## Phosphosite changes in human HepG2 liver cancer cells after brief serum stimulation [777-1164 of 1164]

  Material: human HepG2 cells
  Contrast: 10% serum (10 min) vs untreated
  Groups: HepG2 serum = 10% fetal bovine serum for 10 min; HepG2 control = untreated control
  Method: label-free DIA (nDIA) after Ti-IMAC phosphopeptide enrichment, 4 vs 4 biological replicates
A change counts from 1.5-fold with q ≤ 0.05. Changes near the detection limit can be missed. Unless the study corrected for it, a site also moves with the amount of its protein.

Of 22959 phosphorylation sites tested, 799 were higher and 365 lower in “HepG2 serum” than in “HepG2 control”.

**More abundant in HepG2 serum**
  DDX10 S831 [Q13206] — 2.9-fold, 4/4 agree
  NFIX S265 [Q14938] — 2.9-fold, 4/4 agree
  TNKS1BP1 T131 [Q9C0C2] — 2.9-fold, 4/4 agree
  MAP2K2 S222 [P36507] — 2.9-fold, 4/4 agree
  SETD1B T1558 [Q9UPS6] — 2.9-fold, 4/4 agree
  MLXIPL S196 [Q9NP71] — 2.9-fold, 4/4 agree
  DENND1A T691 [Q8TEH3] — 2.9-fold, 4/4 agree
  PARD3 S962 [Q8TEW0] — 2.9-fold, 4/4 agree
  TRIO S2492 [O75962] — 2.9-fold, 4/4 agree
  NUP214 S537 [P35658] — 2.9-fold, 4/4 agree
  TBC1D4 S318 [O60343] — 2.9-fold, 4/4 agree
  SDK1 S2115 [Q7Z5N4] — 2.8-fold, 4/4 agree
  ZDHHC5 T659 [Q9C0B5] — 2.8-fold, 4/4 agree
  OSBPL10 S209 [Q9BXB5] — 2.8-fold, 4/4 agree
  MINDY1 S103 [Q8N5J2] — 2.8-fold, 4/4 agree
  TAF3 S199 [Q5VWG9] — 2.8-fold, 4/4 agree
  PALM2AKAP2 S606 [Q9Y2D5] — 2.8-fold, 4/4 agree
  CASKIN2 S358 [Q8WXE0] — 2.8-fold, 4/4 agree
  ARAP1 S1419 [Q96P48] — 2.8-fold, 4/4 agree
  TPR S2155 [P12270] — 2.8-fold, 4/4 agree
  STMN1 S25 [P16949] — 2.8-fold, 4/4 agree
  NHSL1 T1392 [Q5SYE7] — 2.8-fold, 4/4 agree
  RECQL4 S27 [O94761] — 2.8-fold, 4/4 agree
  EIF4EBP2 S65 [Q13542] — 2.8-fold, 4/4 agree
  EIF2A S526 [Q9BY44] — 2.8-fold, 4/4 agree
  NFATC2 S73 [Q13469] — 2.7-fold, 4/4 agree
  BOD1L1 S635 [Q8NFC6] — 2.7-fold, 4/4 agree
  STRN3 S202 [Q13033] — 2.7-fold, 4/4 agree
  STRADB Y30 [Q9C0K7] — 2.7-fold, 4/4 agree
  ERF T526 [P50548] — 2.7-fold, 4/4 agree
  ZC3H11A S758 [O75152] — 2.7-fold, 4/4 agree
  MTSS1 S316 [O43312] — 2.7-fold, 4/4 agree
  ARHGAP12 S451 [Q8IWW6] — 2.7-fold, 4/4 agree
  ARHGEF11 S556 [O15085] — 2.7-fold, 4/4 agree
  COBLL1 S319 [Q53SF7] — 2.7-fold, 4/4 agree
  AAK1 S846 [Q2M2I8] — 2.7-fold, 4/4 agree
  SMARCAD1 S79 [Q9H4L7] — 2.7-fold, 4/4 agree
  SLMAP S148 [Q14BN4] — 2.7-fold, 4/4 agree
  CEP131 S114 [Q9UPN4] — 2.7-fold, 4/4 agree
  ARHGAP35 S589 [Q9NRY4] — 2.7-fold, 4/4 agree
  RPS6KB1 S427 [P23443] — 2.7-fold, 4/4 agree
  PTPN11 Y580 [Q06124] — 2.6-fold, 4/4 agree
  HBS1L S127 [Q9Y450] — 2.6-fold, 4/4 agree
  SHROOM1 T103 [Q2M3G4] — 2.6-fold, 4/4 agree
  NHSL3 S906 [Q9P206] — 2.6-fold, 4/4 agree
  ZFYVE16 S896 [Q7Z3T8] — 2.6-fold, 4/4 agree
  USP37 S210 [Q86T82] — 2.6-fold, 4/4 agree
  NCKAP5L Y584 [Q9HCH0] — 2.6-fold, 4/4 agree
  GRWD1 T10 [Q9BQ67] — 2.6-fold, 4/4 agree
  CEP192 S812 [Q8TEP8] — 2.6-fold, 4/4 agree
  DBNDD1 S119 [Q9H9R9] — 2.6-fold, 4/4 agree
  RELB S573 [Q01201] — 2.6-fold, 4/4 agree
  GGA2 S327 [Q9UJY4] — 2.6-fold, 4/4 agree
  DCP1A Y310 [Q9NPI6] — 2.6-fold, 4/4 agree
  MEPCE S152 [Q7L2J0] — 2.6-fold, 4/4 agree
  MAP2K2 S226 [P36507] — 2.6-fold, 4/4 agree
  RHBDF2 S325 [Q6PJF5] — 2.6-fold, 4/4 agree
  PRKAR2A S58 [P13861] — 2.6-fold, 4/4 agree
  UVRAG S571 [Q9P2Y5] — 2.6-fold, 4/4 agree
  SH3D19 S275 [Q5HYK7] — 2.6-fold, 4/4 agree
  DAB2IP S950 [Q5VWQ8] — 2.6-fold, 4/4 agree
  CDC27 S364 [P30260] — 2.6-fold, 4/4 agree
  LUZP1 S512 [Q86V48] — 2.6-fold, 4/4 agree
  BIRC2 Y153 [Q13490] — 2.6-fold, 4/4 agree
  WASL S430 [O00401] — 2.5-fold, 4/4 agree
  HBS1L S67 [Q9Y450] — 2.5-fold, 4/4 agree
  EPRS1 S954 [P07814] — 2.5-fold, 4/4 agree
  PHLDB2 S242 [Q86SQ0] — 2.5-fold, 4/4 agree
  KIF21A S853 [Q7Z4S6] — 2.5-fold, 4/4 agree
  GAB2 T391 [Q9UQC2] — 2.5-fold, 4/4 agree
  PALLD S766 [Q8WX93] — 2.5-fold, 4/4 agree
  HUWE1 S3816 [Q7Z6Z7] — 2.5-fold, 4/4 agree
  RAF1 S642 [P04049] — 2.5-fold, 4/4 agree
  ICE2 S519 [Q659A1] — 2.5-fold, 4/4 agree
  BCL2L11 S77 [O43521] — 2.5-fold, 4/4 agree
  AGFG2 S468 [O95081] — 2.5-fold, 4/4 agree
  MAVS S373 [Q7Z434] — 2.5-fold, 4/4 agree
  ARFGAP3 S143 [Q9NP61] — 2.5-fold, 4/4 agree
  MAP2K2 S306 [P36507] — 2.5-fold, 4/4 agree
  ID2 S14 [Q02363] — 2.5-fold, 4/4 agree
  NHSL3 S339 [Q9P206] — 2.5-fold, 4/4 agree
  AAAS S541 [Q9NRG9] — 2.4-fold, 4/4 agree
  MYCBP2 S3090 [O75592] — 2.4-fold, 4/4 agree
  NCOA4 S456 [Q13772] — 2.4-fold, 4/4 agree
  CHD8 S2211 [Q9HCK8] — 2.4-fold, 4/4 agree
  TBC1D5 S44 [Q92609] — 2.4-fold, 4/4 agree
  KANK1 S186 [Q14678] — 2.4-fold, 4/4 agree
  PDCD11 S1825 [Q14690] — 2.4-fold, 4/4 agree
  CEP170 S1407 [Q5SW79] — 2.4-fold, 4/4 agree
  IRS1 S270 [P35568] — 2.4-fold, 4/4 agree
  DOCK5 T1835 [Q9H7D0] — 2.4-fold, 4/4 agree
  IQGAP2 S16 [Q13576] — 2.4-fold, 4/4 agree
  ERRFI1 S461 [Q9UJM3] — 2.4-fold, 4/4 agree
  DBNL S283 [Q9UJU6] — 2.4-fold, 4/4 agree
  RPS6KA3 S386 [P51812] — 2.4-fold, 4/4 agree
  PHACTR2 S560 [O75167] — 2.4-fold, 4/4 agree
  ZNF337 S148 [Q9Y3M9] — 2.4-fold, 4/4 agree
  ADAR S614 [P55265] — 2.4-fold, 4/4 agree
  USP9X S2443 [Q93008] — 2.3-fold, 4/4 agree
  TOM1 S160 [O60784] — 2.3-fold, 4/4 agree
  AFDN S557 [P55196] — 2.3-fold, 4/4 agree
  CDC25C S168 [P30307] — 2.3-fold, 4/4 agree
  NUP210 S1852 [Q8TEM1] — 2.3-fold, 4/4 agree
  CASP2 S157 [P42575] — 2.3-fold, 4/4 agree
  RAI14 T297 [Q9P0K7] — 2.3-fold, 4/4 agree
  MAP3K3 S166 [Q99759] — 2.3-fold, 4/4 agree
  TMEM51 S155 [Q9NW97] — 2.3-fold, 4/4 agree
  AHNAK S135 [Q09666] — 2.3-fold, 4/4 agree
  URI1 S372 [O94763] — 2.3-fold, 4/4 agree
  ARHGAP17 Y701 [Q68EM7] — 2.3-fold, 4/4 agree
  GAPVD1 S566 [Q14C86] — 2.3-fold, 4/4 agree
  AJUBA S141 [Q96IF1] — 2.3-fold, 4/4 agree
  KIF4A S801 [O95239] — 2.3-fold, 4/4 agree
  CTTNBP2NL S563 [Q9P2B4] — 2.3-fold, 4/4 agree
  DCTN4 S196 [Q9UJW0] — 2.3-fold, 4/4 agree
  WEE1 S127 [P30291] — 2.3-fold, 4/4 agree
  PAK2 S197 [Q13177] — 2.3-fold, 4/4 agree
  KDM3B S779 [Q7LBC6] — 2.3-fold, 4/4 agree
  INO80B S9 [Q9C086] — 2.3-fold, 4/4 agree
  SPECC1L S868 [Q69YQ0] — 2.3-fold, 4/4 agree
  PRRC2A S1788 [P48634] — 2.3-fold, 4/4 agree
  MSH6 S43 [P52701] — 2.3-fold, 4/4 agree
  KIAA1671 S1760 [Q9BY89] — 2.3-fold, 4/4 agree
  TSC22D4 S279 [Q9Y3Q8] — 2.3-fold, 4/4 agree
  LARP1 S1056 [Q6PKG0] — 2.3-fold, 4/4 agree
  SNTB1 S225 [Q13884] — 2.3-fold, 4/4 agree
  ARAP1 S738 [Q96P48] — 2.3-fold, 4/4 agree
  MARK2 S40 [Q7KZI7] — 2.2-fold, 4/4 agree
  ERRFI1 T131 [Q9UJM3] — 2.2-fold, 4/4 agree
  ERRFI1 T127 [Q9UJM3] — 2.2-fold, 4/4 agree
  POLR2M S72 [P0CAP2] — 2.2-fold, 4/4 agree
  ZFC3H1 S1046 [O60293] — 2.2-fold, 4/4 agree
  PHYHIPL S15 [Q96FC7] — 2.2-fold, 4/4 agree
  PROSER2 S215 [Q86WR7] — 2.2-fold, 4/4 agree
  NFATC2 S225 [Q13469] — 2.2-fold, 4/4 agree
  WASF2 S293 [Q9Y6W5] — 2.2-fold, 4/4 agree
  IRS1 S636 [P35568] — 2.2-fold, 4/4 agree
  PPP1R12C S407 [Q9BZL4] — 2.2-fold, 4/4 agree
  USP24 S1305 [Q9UPU5] — 2.2-fold, 4/4 agree
  NGEF S606 [Q8N5V2] — 2.2-fold, 4/4 agree
  RBM7 S204 [Q9Y580] — 2.2-fold, 4/4 agree
  MTCL2 S1558 [O94964] — 2.2-fold, 4/4 agree
  DUSP6 S351 [Q16828] — 2.2-fold, 4/4 agree
  DMTN S105 [Q08495] — 2.2-fold, 4/4 agree
  IRS1 S330 [P35568] — 2.2-fold, 4/4 agree
  ALKBH5 S361 [Q6P6C2] — 2.2-fold, 4/4 agree
  STK10 T952 [O94804] — 2.2-fold, 4/4 agree
  GGA3 S559 [Q9NZ52] — 2.2-fold, 4/4 agree
  DENND4C S1325 [Q5VZ89] — 2.2-fold, 4/4 agree
  SART1 S448 [O43290] — 2.1-fold, 4/4 agree
  ANKLE2 S268 [Q86XL3] — 2.1-fold, 4/4 agree
  SH2B1 S96 [Q9NRF2] — 2.1-fold, 4/4 agree
  SLC20A2 S385 [Q08357] — 2.1-fold, 4/4 agree
  PHACTR4 S590 [Q8IZ21] — 2.1-fold, 4/4 agree
  GSK3B S9 [P49841] — 2.1-fold, 4/4 agree
  ZFP36L2 S276 [P47974] — 2.1-fold, 4/4 agree
  CABLES1 T415 [Q8TDN4] — 2.1-fold, 4/4 agree
  SIPA1L1 S288 [O43166] — 2.1-fold, 4/4 agree
  ABL1 T852 [P00519] — 2.1-fold, 4/4 agree
  ARHGEF12 S1327 [Q9NZN5] — 2.1-fold, 4/4 agree
  ARHGEF11 T1462 [O15085] — 2.1-fold, 4/4 agree
  AHNAK S5110 [Q09666] — 2.1-fold, 4/4 agree
  ZFC3H1 S352 [O60293] — 2.1-fold, 4/4 agree
  ZNF609 S467 [O15014] — 2.1-fold, 4/4 agree
  SPAG9 T595 [O60271] — 2.1-fold, 4/4 agree
  ARHGAP17 S484 [Q68EM7] — 2.1-fold, 4/4 agree
  SLC25A46 S34 [Q96AG3] — 2.1-fold, 4/4 agree
  BCR S1264 [P11274] — 2.1-fold, 4/4 agree
  GPRC5C S403 [Q9NQ84] — 2.1-fold, 4/4 agree
  SNTB2 S222 [Q13425] — 2.1-fold, 4/4 agree
  MORC3 S497 [Q14149] — 2.1-fold, 4/4 agree
  MTM1 S588 [Q13496] — 2-fold, 4/4 agree
  SEPTIN2 T14 [Q15019] — 2-fold, 4/4 agree
  KIF16B S1100 [Q96L93] — 2-fold, 4/4 agree
  SHTN1 S249 [A0MZ66] — 2-fold, 4/4 agree
  SRCAP T572 [Q6ZRS2] — 2-fold, 4/4 agree
  PBRM1 S39 [Q86U86] — 2-fold, 4/4 agree
  ATG16L1 S287 [Q676U5] — 2-fold, 4/4 agree
  RAPGEF6 T1507 [Q8TEU7] — 2-fold, 4/4 agree
  FHOD1 S498 [Q9Y613] — 2-fold, 4/4 agree
  PPP1R12B Y744 [O60237] — 2-fold, 4/4 agree
  NUMB S361 [P49757] — 2-fold, 4/4 agree
  TBC1D4 S588 [O60343] — 2-fold, 4/4 agree
  RAPH1 S610 [Q70E73] — 2-fold, 4/4 agree
  TAOK2 S777 [Q9UL54] — 2-fold, 4/4 agree
  TAB1 S7 [Q15750] — 2-fold, 4/4 agree
  LSR S467 [Q86X29] — 2-fold, 4/4 agree
  ETV3 S139 [P41162] — 2-fold, 4/4 agree
  ETV3 S245 and/or S250 [P41162] — 2-fold, 4/4 agree
  MICAL1 S858 [Q8TDZ2] — 2-fold, 4/4 agree
  P4HA1 T364 [P13674] — 2-fold, 4/4 agree
  RTKN S30 [Q9BST9] — 2-fold, 4/4 agree
  RPTOR S721 [Q8N122] — 2-fold, 4/4 agree
  LSR S464 [Q86X29] — 2-fold, 4/4 agree
  MTUS1 S1255 [Q9ULD2] — 2-fold, 4/4 agree
  STAT3 S727 [P40763] — 2-fold, 4/4 agree
  ARHGAP32 S587 [A7KAX9] — 2-fold, 4/4 agree
  PROSER2 S212 [Q86WR7] — 2-fold, 4/4 agree
  DNAJC5 S12 [Q9H3Z4] — 2-fold, 4/4 agree
  DOCK1 S1743 [Q14185] — 1.9-fold, 4/4 agree
  PLCG1 Y783 [P19174] — 1.9-fold, 4/4 agree
  THOC5 T328 [Q13769] — 1.9-fold, 4/4 agree
  STX16 S246 [O14662] — 1.9-fold, 4/4 agree
  KGD4 S90 [P82909] — 1.9-fold, 4/4 agree
  RPS6KA3 S369 [P51812] — 1.9-fold, 4/4 agree
  EGFR T693 [P00533] — 1.9-fold, 4/4 agree
  TNS2 S1003 [Q63HR2] — 1.9-fold, 4/4 agree
  SNURF S32 [Q9Y675] — 1.9-fold, 4/4 agree
  CCDC6 T380 [Q16204] — 1.9-fold, 4/4 agree
  KIF1C S990 [O43896] — 1.9-fold, 4/4 agree
  PAK2 S55 [Q13177] — 1.9-fold, 4/4 agree
  ARHGAP12 S262 [Q8IWW6] — 1.9-fold, 4/4 agree
  EPS8L2 S570 [Q9H6S3] — 1.9-fold, 4/4 agree
  SHANK2 S1613 [Q9UPX8] — 1.9-fold, 4/4 agree
  ACACA S78 [Q13085] — 1.9-fold, 4/4 agree
  PARD3 S715 [Q8TEW0] — 1.9-fold, 4/4 agree
  AGFG2 S451 [O95081] — 1.9-fold, 4/4 agree
  ERBIN S1158 [Q96RT1] — 1.9-fold, 4/4 agree
  PPFIBP1 S37 [Q86W92] — 1.9-fold, 4/4 agree
  CRK Y221 [P46108] — 1.9-fold, 4/4 agree
  FKBP15 S346 [Q5T1M5] — 1.9-fold, 4/4 agree
  WASHC2A S288 [Q641Q2] — 1.9-fold, 4/4 agree
  PHACTR4 S427 [Q8IZ21] — 1.9-fold, 4/4 agree
  MAP4K3 S329 [Q8IVH8] — 1.9-fold, 4/4 agree
  ASAP1 S738 [Q9ULH1] — 1.9-fold, 4/4 agree
  SHROOM1 S224 [Q2M3G4] — 1.9-fold, 4/4 agree
  PSD3 S770 [Q9NYI0] — 1.9-fold, 4/4 agree
  RRP1B S736 [Q14684] — 1.9-fold, 4/4 agree
  FAM171A1 T452 [Q5VUB5] — 1.9-fold, 4/4 agree
  RAI14 S293 [Q9P0K7] — 1.9-fold, 4/4 agree
  CAMSAP3 T799 [Q9P1Y5] — 1.9-fold, 4/4 agree
  FAM8A1 S81 [Q9UBU6] — 1.8-fold, 4/4 agree
  AHCTF1 S1232 [Q8WYP5] — 1.8-fold, 4/4 agree
  AFF4 S836 [Q9UHB7] — 1.8-fold, 4/4 agree
  VAMP3 S44 [Q15836] — 1.8-fold, 4/4 agree
  DENND4C S1225 [Q5VZ89] — 1.8-fold, 4/4 agree
  ARHGAP17 S702 [Q68EM7] — 1.8-fold, 4/4 agree
  GIT1 S508 [Q9Y2X7] — 1.8-fold, 4/4 agree
  LATS1 S84 [O95835] — 1.8-fold, 4/4 agree
  RHPN2 S639 [Q8IUC4] — 1.8-fold, 4/4 agree
  RAB11FIP3 S648 [O75154] — 1.8-fold, 4/4 agree
  COLGALT1 S612 [Q8NBJ5] — 1.8-fold, 4/4 agree
  AFDN S1698 [P55196] — 1.8-fold, 4/4 agree
  NADK2 S188 [Q4G0N4] — 1.8-fold, 4/4 agree
  GRB7 S411 [Q14451] — 1.8-fold, 4/4 agree
  CRACD T971 [Q6ZU35] — 1.8-fold, 4/4 agree
  CRACD S975 [Q6ZU35] — 1.8-fold, 4/4 agree
  PHACTR4 S628 [Q8IZ21] — 1.8-fold, 4/4 agree
  CHCHD6 S43 [Q9BRQ6] — 1.8-fold, 4/4 agree
  NDRG1 S330 [Q92597] — 1.8-fold, 4/4 agree
  KIAA1671 T1179 [Q9BY89] — 1.8-fold, 4/4 agree
  DLC1 S642 [Q96QB1] — 1.8-fold, 4/4 agree
  USP36 S713 [Q9P275] — 1.8-fold, 4/4 agree
  PKP3 T159 [Q9Y446] — 1.8-fold, 4/4 agree
  SHROOM1 S188 [Q2M3G4] — 1.8-fold, 4/4 agree
  GSK3A S21 [P49840] — 1.8-fold, 4/4 agree
  PDLIM1 S118 [O00151] — 1.8-fold, 4/4 agree
  NCK1 S85 [P16333] — 1.8-fold, 4/4 agree
  NBEAL1 S2679 [Q6ZS30] — 1.8-fold, 4/4 agree
  ESPN S690 [B1AK53] — 1.8-fold, 4/4 agree
  PANK2 S169 [Q9BZ23] — 1.8-fold, 4/4 agree
  ZSCAN25 S300 [Q6NSZ9] — 1.8-fold, 4/4 agree
  PALM2AKAP2 S979 [Q9Y2D5] — 1.8-fold, 4/4 agree
  PALM2AKAP2 S951 [Q9Y2D5] — 1.8-fold, 4/4 agree
  HEATR6 S9 [Q6AI08] — 1.8-fold, 4/4 agree
  DOCK7 S190 [Q96N67] — 1.8-fold, 4/4 agree
  ARHGEF12 S178 [Q9NZN5] — 1.8-fold, 4/4 agree
  ZNF280D S104 [Q6N043] — 1.8-fold, 4/4 agree
  ERBB4 T731 [Q15303] — 1.8-fold, 4/4 agree
  KMT2D S1950 [O14686] — 1.8-fold, 4/4 agree
  MPZL1 Y241 [O95297] — 1.8-fold, 4/4 agree
  PKN2 S21 [Q16513] — 1.8-fold, 4/4 agree
  PHACTR2 S522 [O75167] — 1.8-fold, 4/4 agree
  EIF4EBP2 T70 [Q13542] — 1.8-fold, 4/4 agree
  SHROOM2 Y210 [Q13796] — 1.8-fold, 4/4 agree
  RRN3 S44 [Q9NYV6] — 1.8-fold, 4/4 agree
  CEP170 S466 [Q5SW79] — 1.8-fold, 4/4 agree
  DAB2IP Y945 [Q5VWQ8] — 1.8-fold, 4/4 agree
  TSC2 S981 [P49815] — 1.8-fold, 4/4 agree
  SORBS3 S606 [O60504] — 1.7-fold, 4/4 agree
  ZMYND8 S425 [Q9ULU4] — 1.7-fold, 4/4 agree
  NBR1 S590 [Q14596] — 1.7-fold, 4/4 agree
  DOCK7 S2129 [Q96N67] — 1.7-fold, 4/4 agree
  PHF2 S647 and/or T654 [O75151] — 1.7-fold, 4/4 agree
  PRKCSH S24 [P14314] — 1.7-fold, 4/4 agree
  RC3H2 S808 [Q9HBD1] — 1.7-fold, 4/4 agree
  CAMSAP3 S380 [Q9P1Y5] — 1.7-fold, 4/4 agree
  AHNAK S1068 [Q09666] — 1.7-fold, 4/4 agree
  BCAS3 S838 [Q9H6U6] — 1.7-fold, 4/4 agree
  PFKFB2 S466 [O60825] — 1.7-fold, 4/4 agree
  NDRG3 T329 [Q9UGV2] — 1.7-fold, 4/4 agree
  KIAA1671 S1062 [Q9BY89] — 1.7-fold, 4/4 agree
  PATL1 S120 [Q86TB9] — 1.7-fold, 4/4 agree
  ARHGAP45 S578 [Q92619] — 1.7-fold, 4/4 agree
  SORBS1 S325 [Q9BX66] — 1.7-fold, 4/4 agree
  PRKD2 S198 [Q9BZL6] — 1.7-fold, 4/4 agree
  GTF3C1 S1865 [Q12789] — 1.7-fold, 4/4 agree
  EDC4 S780 [Q6P2E9] — 1.7-fold, 4/4 agree
  TATDN2 S80 [Q93075] — 1.7-fold, 4/4 agree
  MAT2B S282 [Q9NZL9] — 1.7-fold, 4/4 agree
  GIT2 S614 [Q14161] — 1.7-fold, 4/4 agree
  E2F4 S218 [Q16254] — 1.7-fold, 4/4 agree
  TMEM131 S1863 [Q92545] — 1.7-fold, 4/4 agree
  EHBP1L1 S310 [Q8N3D4] — 1.7-fold, 4/4 agree
  RFLNB S6 [Q8N5W9] — 1.7-fold, 4/4 agree
  PRRC2C T1980 [Q9Y520] — 1.7-fold, 4/4 agree
  ARHGAP12 S423 [Q8IWW6] — 1.7-fold, 4/4 agree
  LIN9 S309 [Q5TKA1] — 1.7-fold, 4/4 agree
  ANKZF1 S675 [Q9H8Y5] — 1.7-fold, 4/4 agree
  PANK2 S189 [Q9BZ23] — 1.7-fold, 4/4 agree
  SLC20A1 S335 [Q8WUM9] — 1.7-fold, 4/4 agree
  SLC20A2 S422 [Q08357] — 1.7-fold, 4/4 agree
  PXN S137 [P49023] — 1.7-fold, 4/4 agree
  FGFR4 S573 [P22455] — 1.7-fold, 4/4 agree
  CTDP1 S839 [Q9Y5B0] — 1.6-fold, 4/4 agree
  MPRIP T542 [Q6WCQ1] — 1.6-fold, 4/4 agree
  PHACTR4 S270 [Q8IZ21] — 1.6-fold, 4/4 agree
  PHYHIPL S12 [Q96FC7] — 1.6-fold, 4/4 agree
  CCDC88A S1417 [Q3V6T2] — 1.6-fold, 4/4 agree
  RAPGEF2 S1176 [Q9Y4G8] — 1.6-fold, 4/4 agree
  DUSP9 S262 [Q99956] — 1.6-fold, 4/4 agree
  C11orf52 Y103 [Q96A22] — 1.6-fold, 4/4 agree
  REPS1 S482 [Q96D71] — 1.6-fold, 4/4 agree
  ANO6 S909 [Q4KMQ2] — 1.6-fold, 4/4 agree
  AKAP1 S151 [Q92667] — 1.6-fold, 4/4 agree
  ARHGAP5 S765 [Q13017] — 1.6-fold, 4/4 agree
  ARHGEF18 S1312 [Q6ZSZ5] — 1.6-fold, 4/4 agree
  PIP4P1 S162 [Q86T03] — 1.6-fold, 4/4 agree
  CEP97 S416 [Q8IW35] — 1.6-fold, 4/4 agree
  AHNAK S570 [Q09666] — 1.6-fold, 4/4 agree
  ZFYVE16 S946 [Q7Z3T8] — 1.6-fold, 4/4 agree
  MYCBP2 S3505 [O75592] — 1.6-fold, 4/4 agree
  ARHGEF40 S419 [Q8TER5] — 1.6-fold, 4/4 agree
  MAST4 S1779 [O15021] — 1.6-fold, 4/4 agree
  DCP1A S226 [Q9NPI6] — 1.6-fold, 4/4 agree
  ABL2 S936 [P42684] — 1.6-fold, 4/4 agree
  CLMN S921 [Q96JQ2] — 1.6-fold, 4/4 agree
  DENND4C S1184 [Q5VZ89] — 1.6-fold, 4/4 agree
  POLR1F S316 [Q3B726] — 1.6-fold, 4/4 agree
  GBF1 S1785 [Q92538] — 1.6-fold, 4/4 agree
  ERF S327 [P50548] — 1.6-fold, 4/4 agree
  EHBP1 S408 [Q8NDI1] — 1.6-fold, 4/4 agree
  AHNAK S511 [Q09666] — 1.6-fold, 4/4 agree
  LIMD1 S424 [Q9UGP4] — 1.6-fold, 4/4 agree
  RPS6KA1 S380 [Q15418] — 1.6-fold, 4/4 agree
  KIF16B S566 [Q96L93] — 1.6-fold, 4/4 agree
  TNKS1BP1 S691 [Q9C0C2] — 1.6-fold, 4/4 agree
  IRS1 T453 [P35568] — 1.6-fold, 4/4 agree
  CAMSAP1 S1080 [Q5T5Y3] — 1.6-fold, 4/4 agree
  ZNF318 S501 [Q5VUA4] — 1.6-fold, 4/4 agree
  TJP1 S402 [Q07157] — 1.6-fold, 4/4 agree
  TCF25 S602 [Q9BQ70] — 1.6-fold, 4/4 agree
  SEMA4B S830 [Q9NPR2] — 1.6-fold, 4/4 agree
  CREB3L3 S173 [Q68CJ9] — 1.6-fold, 4/4 agree
  OCLN S369 [Q16625] — 1.6-fold, 4/4 agree
  PROSER2 S43 [Q86WR7] — 1.5-fold, 4/4 agree
  AKAP11 T1100 [Q9UKA4] — 1.5-fold, 4/4 agree
  GBF1 S1774 [Q92538] — 1.5-fold, 4/4 agree
  CBX8 S256 [Q9HC52] — 1.5-fold, 4/4 agree
  STMN1 S16 [P16949] — 1.5-fold, 4/4 agree
  RANBP2 S1869 [P49792] — 1.5-fold, 4/4 agree
  STARD13 S589 [Q9Y3M8] — 1.5-fold, 4/4 agree
  ZMYND8 S24 [Q9ULU4] — 1.5-fold, 4/4 agree
  SH2D4A S315 [Q9H788] — 1.5-fold, 4/4 agree
  SEC23IP S134 [Q9Y6Y8] — 1.5-fold, 4/4 agree
  TEX2 S147 [Q8IWB9] — 1.5-fold, 4/4 agree
  RPP30 S251 [P78346] — 1.5-fold, 4/4 agree
  PLEKHA5 S471 [Q9HAU0] — 1.5-fold, 4/4 agree
  PLXNB1 S1535 [O43157] — 1.5-fold, 4/4 agree
  ARHGAP5 S1195 [Q13017] — 1.5-fold, 4/4 agree
  TNFRSF21 S541 [O75509] — 1.5-fold, 4/4 agree
  PLEC S4386 [Q15149] — 1.5-fold, 4/4 agree
  RBPMS T118 [Q93062] — 1.5-fold, 4/4 agree
  CRIM1 S1016 [Q9NZV1] — 1.5-fold, 4/4 agree
  MTSS2 S673 [Q765P7] — 1.5-fold, 4/4 agree
  PTPN14 S642 [Q15678] — 1.5-fold, 4/4 agree
  ZFP36L2 S490 [P47974] — 1.5-fold, 4/4 agree
  PUF60 T314 [Q9UHX1] — 1.5-fold, 4/4 agree
  ERRFI1 S302 [Q9UJM3] — 1.5-fold, 4/4 agree
  VPS54 S8 [Q9P1Q0] — 1.5-fold, 4/4 agree
  LMO7 S1493 [Q8WWI1] — 1.5-fold, 4/4 agree
  SASH1 S813 [O94885] — 1.5-fold, 4/4 agree
  LATS1 S278 [O95835] — 1.5-fold, 4/4 agree
  EHMT2 S232 [Q96KQ7] — 1.5-fold, 4/4 agree
  DLC1 S842 [Q96QB1] — 1.5-fold, 4/4 agree
  PARN S557 [O95453] — 1.5-fold, 4/4 agree
  ZC3H14 S327 [Q6PJT7] — 1.5-fold, 4/4 agree
  GRB7 S63 [Q14451] — 1.5-fold, 4/4 agree